C4B63_79g36 CCR4-NOT transcription complex subunit 1, Trypanosoma cruzi

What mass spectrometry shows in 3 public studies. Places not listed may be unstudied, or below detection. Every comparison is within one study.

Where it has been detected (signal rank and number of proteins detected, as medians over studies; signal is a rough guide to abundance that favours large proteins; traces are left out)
cultured cells | #150 of 3200 (1 study)
cultured cells (Trypanosoma cruzi with Rattus norvegicus) | #150 of 3100 (1 study)
trypomastigotes | #700 of 2300 (1 study)

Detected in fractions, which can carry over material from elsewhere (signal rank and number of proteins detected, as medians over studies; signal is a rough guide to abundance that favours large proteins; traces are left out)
cultured cells, soluble fraction | #98 of 2000 (1 study)

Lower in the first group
metacyclic trypomastigotes vs epimastigotes, in Trypanosoma cruzi Sylvio X10 metacyclic trypomastigotes purified from culture vs Trypanosoma cruzi Sylvio X10 epimastigotes from axenic culture: 1.3-fold (n=4)